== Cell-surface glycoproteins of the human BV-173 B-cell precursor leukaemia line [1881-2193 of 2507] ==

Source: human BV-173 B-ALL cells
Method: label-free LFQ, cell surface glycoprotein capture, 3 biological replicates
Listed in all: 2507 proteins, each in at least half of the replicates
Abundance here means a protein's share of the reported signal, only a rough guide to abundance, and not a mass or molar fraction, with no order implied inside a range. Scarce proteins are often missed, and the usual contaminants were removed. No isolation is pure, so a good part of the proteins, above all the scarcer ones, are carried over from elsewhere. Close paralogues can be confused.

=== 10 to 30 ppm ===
L-aminoadipate-semialdehyde dehydrogenase-phosphopantetheinyl transferase (AASDHPPT) [Q9NRN7]; Phosphatidylserine lipase ABHD16A (ABHD16A) [O95870]; Abl interactor 1 (ABI1) [Q8IZP0]; Tyrosine-protein kinase ABL1 (ABL1) [P00519]; Malonate--CoA ligase ACSF3, mitochondrial (ACSF3) [Q4G176]; Disintegrin and metalloproteinase domain-containing protein 15 (ADAM15) [Q13444]; Adhesion G protein-coupled receptor E2 (ADGRE2) [Q9UHX3]; Adhesion G protein-coupled receptor L1 (ADGRL1) [O94910]; Proteasomal ubiquitin receptor ADRM1 (ADRM1) [Q16186]; AH receptor-interacting protein (AIP) [O00170]; Aldo-keto reductase family 1 member B1 (AKR1B1) [P15121]; Dolichyl pyrophosphate Man9GlcNAc2 alpha-1,3-glucosyltransferase (ALG6) [Q9Y672]; Ankyrin repeat domain-containing protein 27 (ANKRD27) [Q96NW4].
Serine/threonine-protein phosphatase 6 regulatory ankyrin repeat subunit A (ANKRD28) [O15084]; AP-2 complex subunit alpha-1 (AP2A1) [O95782]; Amyloid beta A4 precursor protein-binding family B member 1-interacting protein (APBB1IP) [Q7Z5R6]; Apoptosis inhibitor 5 (API5) [Q9BZZ5]; ADP-ribosylation factor 6 (ARF6) [P62330]; ADP-ribosylation factor GTPase-activating protein 1 (ARFGAP1) [Q8N6T3]; E3 ubiquitin-protein ligase ARIH2 (ARIH2) [O95376]; Armadillo repeat-containing protein 1 (ARMC1) [Q9NVT9]; Armadillo repeat-containing protein 6 (ARMC6) [Q6NXE6]; Actin-related protein 2/3 complex subunit 1B (ARPC1B) [O15143]; Actin-related protein 2/3 complex subunit 2 (ARPC2) [O15144]; Acid ceramidase (ASAH1) [Q13510]; Cysteine protease ATG4B (ATG4B) [Q9Y4P1].
Atlastin-2 (ATL2) [Q8NHH9]; V-type proton ATPase catalytic subunit A (ATP6V1A) [P38606]; Transcriptional regulator ATRX (ATRX) [P46100]; Branched-chain-amino-acid aminotransferase, cytosolic (BCAT1) [P54687]; 2-oxoisovalerate dehydrogenase subunit alpha, mitochondrial (BCKDHA) [P12694]; BMP-2-inducible protein kinase (BMP2K) [Q9NSY1]; Golgi-resident adenosine 3',5'-bisphosphate 3'-phosphatase (BPNT2) [Q9NX62]; Bromodomain-containing protein 7 (BRD7) [Q9NPI1]; eIF5-mimic protein 2 (BZW1) [Q7L1Q6]; eIF5-mimic protein 1 (BZW2) [Q9Y6E2]; Calcium/calmodulin-dependent protein kinase type II subunit gamma (CAMK2G) [Q13555]; Capping protein, Arp2/3 and myosin-I linker protein 2 (CARMIL2) [Q6F5E8]; Cysteine--tRNA ligase, cytoplasmic (CARS1) [P49589].
Cystathionine beta-synthase (CBS) [P35520]; E3 SUMO-protein ligase CBX4 (CBX4) [O00257]; Coiled-coil domain-containing protein 134 (CCDC134) [Q9H6E4]; Cyclin-T1 (CCNT1) [O60563]; CD320 antigen (CD320) [Q9NPF0]; Cyclin-dependent kinase 11B (CDK11B/CDK11A) [P21127]; Cyclin-dependent kinase 13 (CDK13) [Q14004]; Centromere protein C (CENPC) [Q03188]; Chromodomain-helicase-DNA-binding protein 1-like (CHD1L) [Q86WJ1]; Calcium homeostasis endoplasmic reticulum protein (CHERP) [Q8IWX8]; Clathrin interactor 1 (CLINT1) [Q14677]; Calponin-2 (CNN2) [Q99439]; CCR4-NOT transcription complex subunit 10 (CNOT10) [Q9H9A5].
CCR4-NOT transcription complex subunit 2 (CNOT2) [Q9NZN8]; COP9 signalosome complex subunit 2 (COPS2) [P61201]; Cleavage and polyadenylation specificity factor subunit 2 (CPSF2) [Q9P2I0]; Crk-like protein (CRKL) [P46109]; Crooked neck-like protein 1 (CRNKL1) [Q9BZJ0]; Casein kinase II subunit alpha' (CSNK2A2) [P19784]; Casein kinase II subunit beta (CSNK2B) [P67870]; CXXC-type zinc finger protein 1 (CXXC1) [Q9P0U4]; Dolichyl-diphosphooligosaccharide--protein glycosyltransferase subunit DAD1 (DAD1) [P61803]; Discoidin, CUB and LCCL domain-containing protein 2 (DCBLD2) [Q96PD2]; ATP-dependent DNA helicase DDX31 (DDX31) [Q9H8H2]; Probable ATP-dependent RNA helicase DDX56 (DDX56) [Q9NY93]; Diacylglycerol O-acyltransferase 1 (DGAT1) [O75907].
D-glutamate cyclase, mitochondrial (DGLUCY) [Q7Z3D6]; Dehydrogenase/reductase SDR family member 7 (DHRS7) [Q9Y394]; Disco-interacting protein 2 homolog B (DIP2B) [Q9P265]; DnaJ homolog subfamily C member 10 (DNAJC10) [Q8IXB1]; Aspartyl aminopeptidase (DNPEP) [Q9ULA0]; Deoxyuridine 5'-triphosphate nucleotidohydrolase, mitochondrial (DUT) [P33316]; Polycomb protein EED (EED) [O75530]; Selenocysteine-specific elongation factor (EEFSEC) [P57772]; Histone-lysine N-methyltransferase EHMT2 (EHMT2) [Q96KQ7]; Eukaryotic translation initiation factor 4B (EIF4B) [P23588]; Eukaryotic translation initiation factor 4E type 2 (EIF4E2) [O60573]; Eukaryotic translation initiation factor 6 (EIF6) [P56537]; ER membrane protein complex subunit 2 (EMC2) [Q15006].
ER membrane protein complex subunit 8 (EMC8) [O43402]; GTPase Era, mitochondrial (ERAL1) [O75616]; Endoplasmic reticulum metallopeptidase 1 (ERMP1) [Q7Z2K6]; RNA-binding protein EWS (EWSR1) [Q01844]; Ezrin (EZR) [P15311]; Protein FAM171A1 (FAM171A1) [Q5VUB5]; FAST kinase domain-containing protein 1, mitochondrial (FASTKD1) [Q53R41]; Farnesyl pyrophosphate synthase (FDPS) [P14324]; NADPH:adrenodoxin oxidoreductase, mitochondrial (FDXR) [P22570]; Peptidyl-prolyl cis-trans isomerase FKBP4 (FKBP4) [Q02790]; Peptidyl-prolyl cis-trans isomerase FKBP5 (FKBP5) [Q13451]; Peptidyl-prolyl cis-trans isomerase FKBP8 (FKBP8) [Q14318]; Folylpolyglutamate synthase, mitochondrial (FPGS) [Q05932].
GRB2-associated-binding protein 1 (GAB1) [Q13480]; Polypeptide N-acetylgalactosaminyltransferase 14 (GALNT14) [Q96FL9]; GTPase-activating protein and VPS9 domain-containing protein 1 (GAPVD1) [Q14C86]; Lysosomal acid glucosylceramidase (GBA1) [P04062]; Guanylate-binding protein 1 (GBP1) [P32455]; Glutaryl-CoA dehydrogenase, mitochondrial (GCDH) [Q92947]; Golgi to ER traffic protein 4 homolog (GET4) [Q7L5D6]; Elongation factor G, mitochondrial (GFM1) [Q96RP9]; Alpha-galactosidase A (GLA) [P06280]; Guanine nucleotide-binding protein G(I)/G(S)/G(O) subunit gamma-5 (GNG5) [P63218]; Dihydroxyacetone phosphate acyltransferase (GNPAT) [O15228]; Protein GOLM2 (GOLM2) [Q6P4E1]; GPI-anchor transamidase component GPAA1 (GPAA1) [O43292].
G patch domain-containing protein 4 (GPATCH4) [Q5T3I0]; Glyoxylate reductase/hydroxypyruvate reductase (GRHPR) [Q9UBQ7]; Beta-adrenergic receptor kinase 1 (GRK2) [P25098]; G-rich sequence factor 1 (GRSF1) [Q12849]; Gasdermin-D (GSDMD) [P57764]; General transcription factor 3C polypeptide 1 (GTF3C1) [Q12789]; GTP-binding protein 10 (GTPBP10) [A4D1E9]; Histone H1.10 (H1-10) [Q92522]; Histidine--tRNA ligase, mitochondrial (HARS2) [P49590]; Protein HGH1 homolog (HGH1) [Q9BTY7]; 3-hydroxyisobutyrate dehydrogenase, mitochondrial (HIBADH) [P31937]; HLA class II histocompatibility antigen, DM beta chain (HLA-DMB) [P28068]; Helicase-like transcription factor (HLTF) [Q14527].
Protein-S-isoprenylcysteine O-methyltransferase (ICMT) [O60725]; Interferon-induced protein with tetratricopeptide repeats 5 (IFIT5) [Q13325]; NF-kappa-B essential modulator (IKBKG) [Q9Y6K9]; U3 small nucleolar ribonucleoprotein protein IMP3 (IMP3) [Q9NV31]; Integrator complex subunit 1 (INTS1) [Q8N201]; Integrator complex subunit 3 (INTS3) [Q68E01]; Importin-8 (IPO8) [O15397]; Interferon regulatory factor 4 (IRF4) [Q15306]; E3 ubiquitin-protein ligase Itchy homolog (ITCH) [Q96J02]; Integral membrane protein 2B (ITM2B) [Q9Y287]; Voltage-gated potassium channel subunit beta-2 (KCNAB2) [Q13303]; Lysine-specific demethylase 3B (KDM3B) [Q7LBC6]; 3-ketodihydrosphingosine reductase (KDSR) [Q06136].
Uncharacterized protein KIAA2013 (KIAA2013) [Q8IYS2]; Kinesin-like protein KIF11 (KIF11) [P52732]; Kinesin-like protein KIFC1 (KIFC1) [Q9BW19]; L-2-hydroxyglutarate dehydrogenase, mitochondrial (L2HGDH) [Q9H9P8]; Ragulator complex protein LAMTOR1 (LAMTOR1) [Q6IAA8]; DNA ligase 1 (LIG1) [P18858]; Leucine-rich repeat and calponin homology domain-containing protein 1 (LRCH1) [Q9Y2L9]; DISP complex protein LRCH3 (LRCH3) [Q96II8]; Leucine-rich repeat and calponin homology domain-containing protein 4 (LRCH4) [O75427]; Low-density lipoprotein receptor-related protein 8 (LRP8) [Q14114]; Leucine-rich repeat-containing protein 41 (LRRC41) [Q15345]; Protein LSM12 (LSM12) [Q3MHD2]; Glycoprotein endo-alpha-1,2-mannosidase (MANEA) [Q5SRI9].
Serine/threonine-protein kinase MARK2 (MARK2) [Q7KZI7]; Methyl-CpG-binding domain protein 3 (MBD3) [O95983]; Germinal-center associated nuclear protein (MCM3AP) [O60318]; eEF1A lysine and N-terminal methyltransferase (METTL13) [Q8N6R0]; 12S rRNA N(4)-cytidine methyltransferase METTL15 (METTL15) [A6NJ78]; Helicase MOV-10 (MOV10) [Q9HCE1]; Large ribosomal subunit protein uL1m (MRPL1) [Q9BYD6]; Large ribosomal subunit protein uL10m (MRPL10) [Q7Z7H8]; Large ribosomal subunit protein uL18m (MRPL18) [Q9H0U6]; Large ribosomal subunit protein bL28m (MRPL28) [Q13084]; Large ribosomal subunit protein uL30m (MRPL30) [Q8TCC3]; Large ribosomal subunit protein mL48 (MRPL48) [Q96GC5]; Small ribosomal subunit protein uS10m (MRPS10) [P82664].
Small ribosomal subunit protein uS14m (MRPS14) [O60783]; Small ribosomal subunit protein mS23 (MRPS23) [Q9Y3D9]; Cytochrome c oxidase subunit 1 (MT-CO1) [P00395]; NADH-ubiquinone oxidoreductase chain 4 (MT-ND4) [P03905]; Metal-response element-binding transcription factor 2 (MTF2) [Q9Y483]; Mitochondrial fission process protein 1 (MTFP1) [Q9UDX5]; Serine/threonine-protein kinase mTOR (MTOR) [P42345]; Myotrophin (MTPN) [P58546]; Mucin-4 (MUC4) [Q99102]; Unconventional myosin-If (MYO1F) [O00160]; Nascent polypeptide-associated complex subunit alpha (NACA) [Q13765]; Alpha-N-acetylgalactosaminidase (NAGA) [P17050]; Condensin-2 complex subunit G2 (NCAPG2) [Q86XI2].
Nuclear cap-binding protein subunit 1 (NCBP1) [Q09161]; Serine/threonine-protein kinase Nek7 (NEK7) [Q8TDX7]; Nuclear envelope integral membrane protein 1 (NEMP1) [O14524]; Nucleolus and neural progenitor protein (NEPRO) [Q6NW34]; Na(+)/H(+) exchange regulatory cofactor NHE-RF1 (NHERF1) [O14745]; NLR family member X1 (NLRX1) [Q86UT6]; 60S ribosomal export protein NMD3 (NMD3) [Q96D46]; Nucleoside diphosphate kinase B (NME2/NME2P1) [P22392]; Nucleolar protein 10 (NOL10) [Q9BSC4]; Nucleolar protein 11 (NOL11) [Q9H8H0]; BOS complex subunit NOMO1 (NOMO1) [Q15155]; 5-cytosine rRNA methyltransferase NSUN4 (NSUN4) [Q96CB9]; BDNF/NT-3 growth factors receptor (NTRK2) [Q16620].
NEDD8 ultimate buster 1 (NUB1) [Q9Y5A7]; Nuclear pore complex protein Nup88 (NUP88) [Q99567]; Protein O-GlcNAcase (OGA) [O60502]; UDP-N-acetylglucosamine--peptide N-acetylglucosaminyltransferase 110 kDa subunit (OGT) [O15294]; Origin recognition complex subunit 3 (ORC3) [Q9UBD5]; 3-oxoacyl-[acyl-carrier-protein] synthase, mitochondrial (OXSM) [Q9NWU1]; PAN2-PAN3 deadenylation complex subunit PAN3 (PAN3) [Q58A45]; PDZ and LIM domain protein 7 (PDLIM7) [Q9NR12]; Peflin (PEF1) [Q9UBV8]; Phosphoglycerate mutase 1 (PGAM1/PGAM2) [P18669]; Histone lysine demethylase PHF8 (PHF8) [Q9UPP1]; GPI-anchor transamidase component PIGU (PIGU) [Q9H490]; Phosphoinositide 3-kinase regulatory subunit 4 (PIK3R4) [Q99570].
Plakophilin-1 (PKP1) [Q13835]; Perilipin-3 (PLIN3) [O60664]; Phospholipid scramblase 1 (PLSCR1) [O15162]; Protein PML (PML) [P29590]; Phosphomevalonate kinase (PMVK) [Q15126]; Podocalyxin (PODXL) [O00592]; GDP-fucose protein O-fucosyltransferase 1 (POFUT1) [Q9H488]; DNA polymerase delta subunit 2 (POLD2) [P49005]; DNA-directed RNA polymerase I subunit RPA2 (POLR1B) [Q9H9Y6]; DNA-directed RNA polymerases I, II, and III subunit RPABC5 (POLR2L) [P62875]; Nuclear envelope pore membrane protein POM 121 (POM121) [Q96HA1]; Suppressor of SWI4 1 homolog (PPAN) [Q9NQ55]; Serine/threonine-protein phosphatase PP1-gamma catalytic subunit (PPP1CC) [P36873].
Serine/threonine-protein phosphatase 2A 55 kDa regulatory subunit B alpha isoform (PPP2R2A) [P63151]; Serine/threonine-protein phosphatase 6 catalytic subunit (PPP6C) [O00743]; 5'-AMP-activated protein kinase subunit gamma-1 (PRKAG1) [P54619]; Interferon-inducible double-stranded RNA-dependent protein kinase activator A (PRKRA) [O75569]; PC4 and SFRS1-interacting protein (PSIP1) [O75475]; Proteasome subunit alpha type-1 (PSMA1) [P25786]; Proteasome subunit beta type-1 (PSMB1) [P20618]; Proteasome subunit beta type-2 (PSMB2) [P49721]; Proteasome subunit beta type-5 (PSMB5) [P28074]; 26S proteasome non-ATPase regulatory subunit 7 (PSMD7) [P51665]; 26S proteasome non-ATPase regulatory subunit 8 (PSMD8) [P48556]; Focal adhesion kinase 1 (PTK2) [Q05397]; Ras-related protein Rab-13 (RAB13) [P51153].
Ras-related protein Rab-43 (RAB43) [Q86YS6]; Ras-related protein Rab-5A (RAB5A) [P20339]; Ras-related protein Rab-5B (RAB5B) [P61020]; Rab-like protein 3 (RABL3) [Q5HYI8]; Rab-like protein 6 (RABL6) [Q3YEC7]; Ras-related protein Ral-A (RALA) [P11233]; Rap1 GTPase-GDP dissociation stimulator 1 (RAP1GDS1) [P52306]; Ras-related protein Rap-2b (RAP2B) [P61225]; RNA-binding protein 4 (RBM4/RBM4B) [Q9BWF3]; RNA-binding protein 8A (RBM8A) [Q9Y5S9]; Man(5)GlcNAc(2)-PP-dolichol translocation protein RFT1 (RFT1) [Q96AA3]; Mitochondrial Rho GTPase 1 (RHOT1) [Q8IXI2]; E3 ubiquitin-protein ligase BRE1B (RNF40) [O75150].
Ribosome-binding protein 1 (RRBP1) [Q9P2E9]; Serine/Arginine-related protein 53 (RSRC1) [Q96IZ7]; Arginine/serine-rich coiled-coil protein 2 (RSRC2) [Q7L4I2]; RNA polymerase-associated protein RTF1 homolog (RTF1) [Q92541]; RUN and FYVE domain-containing protein 1 (RUFY1) [Q96T51]; RUS family member 1 (RUSF1) [Q96GQ5]; U4/U6.U5 tri-snRNP-associated protein 1 (SART1) [O43290]; SAM and SH3 domain-containing protein 3 (SASH3) [O75995]; Saccharopine dehydrogenase-like oxidoreductase (SCCPDH) [Q8NBX0]; Septin-6 (SEPTIN6) [Q14141]; Splicing factor 1 (SF1) [Q15637]; Splicing factor, suppressor of white-apricot homolog (SFSWAP) [Q12872]; Sideroflexin-2 (SFXN2) [Q96NB2].
Single Ig IL-1-related receptor (SIGIRR) [Q6IA17]; Mitochondrial ornithine transporter 1 (SLC25A15) [Q9Y619]; Solute carrier family 35 member F2 (SLC35F2) [Q8IXU6]; Choline transporter-like protein 1 (SLC44A1) [Q8WWI5]; Sodium/hydrogen exchanger 6 (SLC9A6) [Q92581]; SNW domain-containing protein 1 (SNW1) [Q13573]; Sorting nexin-6 (SNX6) [Q9UNH7]; Spartin (SPART) [Q8N0X7]; Sequestosome-1 (SQSTM1) [Q13501]; Protein SREK1IP1 (SREK1IP1) [Q8N9Q2]; SRSF protein kinase 1 (SRPK1) [Q96SB4]; Serine/arginine-rich splicing factor 10 (SRSF10) [O75494]; Serine/arginine-rich splicing factor 4 (SRSF4) [Q08170].
CMP-N-acetylneuraminate-beta-galactosamide-alpha-2,3-sialyltransferase 1 (ST3GAL1) [Q11201]; Double-stranded RNA-binding protein Staufen homolog 2 (STAU2) [Q9NUL3]; STE20/SPS1-related proline-alanine-rich protein kinase (STK39) [Q9UEW8]; Serine/threonine-protein kinase 4 (STK4) [Q13043]; Stathmin (STMN1) [P16949]; Succinate--CoA ligase [GDP-forming] subunit beta, mitochondrial (SUCLG2) [Q96I99]; Nesprin-3 (SYNE3) [Q6ZMZ3]; Serine/threonine-protein kinase TAO2 (TAOK2) [Q9UL54]; Protein TASOR (TASOR) [Q9UK61]; Transducin beta-like protein 2 (TBL2) [Q9Y4P3]; Transcription elongation factor A protein 1 (TCEA1) [P23193]; Transcription elongation regulator 1 (TCERG1) [O14776]; T-cell leukemia/lymphoma protein 1A (TCL1A) [P56279].
Dimethyladenosine transferase 1, mitochondrial (TFB1M) [Q8WVM0]; TGF-beta receptor type-2 (TGFBR2) [P37173]; Trimethylguanosine synthase (TGS1) [Q96RS0]; Mitochondrial import inner membrane translocase subunit Tim29 (TIMM29) [Q9BSF4]; Toll-like receptor 1 (TLR1) [Q15399]; Transmembrane emp24 domain-containing protein 1 (TMED1) [Q13445]; Transmembrane protein 126A (TMEM126A) [Q9H061]; Transmembrane protein 192 (TMEM192) [Q8IY95]; Transmembrane protein 209 (TMEM209) [Q96SK2]; Transmembrane protein 214 (TMEM214) [Q6NUQ4]; Transmembrane protein 263 (TMEM263) [Q8WUH6]; Torsin-1A (TOR1A) [O14656]; EKC/KEOPS complex subunit TP53RK (TP53RK) [Q96S44].
Triosephosphate isomerase (TPI1) [P60174]; Tripeptidyl-peptidase 1 (TPP1) [O14773]; Targeting protein for Xklp2 (TPX2) [Q9ULW0]; Trafficking protein particle complex subunit 8 (TRAPPC8) [Q9Y2L5]; Tumor susceptibility gene 101 protein (TSG101) [Q99816]; Transcription termination factor 2 (TTF2) [Q9UNY4]; TELO2-interacting protein 1 homolog (TTI1) [O43156]; Tubulin alpha-1C chain (TUBA1C) [Q9BQE3]; Thioredoxin-like protein 1 (TXNL1) [O43396]; Non-receptor tyrosine-protein kinase TYK2 (TYK2) [P29597]; Ubiquitin-like modifier-activating enzyme 5 (UBA5) [Q9GZZ9]; Ubiquitin conjugation factor E4 A (UBE4A) [Q14139]; Nucleolar transcription factor 1 (UBTF) [P17480].
Uridine-cytidine kinase 2 (UCK2) [Q9BZX2]; Cytochrome b-c1 complex subunit 8 (UQCRQ) [O14949]; Ubiquitin carboxyl-terminal hydrolase 24 (USP24) [Q9UPU5]; Versican core protein (VCAN) [P13611]; Ribosome biogenesis protein WDR12 (WDR12) [Q9GZL7]; WD repeat-containing protein 5 (WDR5) [P61964]; ATPase WRNIP1 (WRNIP1) [Q96S55]; Exportin-4 (XPO4) [Q9C0E2]; Zinc finger RNA-binding protein (ZFR) [Q96KR1]; Zinc finger MYM-type protein 3 (ZMYM3) [Q14202]; Zinc finger MYM-type protein 4 (ZMYM4) [Q5VZL5]; Zinc finger protein OZF (ZNF146) [Q15072]; Zinc finger protein 217 (ZNF217) [O75362].
E3 ubiquitin-protein ligase ZNF598 (ZNF598) [Q86UK7].